pyridoxal 5'-phosphate synthase (glutamine hydrolyzing) (SNZ1) in Candida albicans

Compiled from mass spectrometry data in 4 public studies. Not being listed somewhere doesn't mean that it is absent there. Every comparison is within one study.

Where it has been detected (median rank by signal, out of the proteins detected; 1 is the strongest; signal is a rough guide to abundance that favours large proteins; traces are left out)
- bone marrow-derived macrophages (Mus musculus with Candida albicans)  rank 390 of 9300 (1 study)
- cultured cells  rank 340 of 3800 (2 studies, 290 to 400)

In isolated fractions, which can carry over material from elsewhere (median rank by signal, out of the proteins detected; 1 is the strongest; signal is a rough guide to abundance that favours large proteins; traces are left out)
- biofilm, extracellular vesicles  rank 82 of 400 (1 study)

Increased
- Candida albicans SC5314 cells; Lee medium vs YNB minimal medium: 5.8-fold (n=4)

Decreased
- Candida albicans cells; gid5 deletion vs wild type: 1.6-fold (n=3)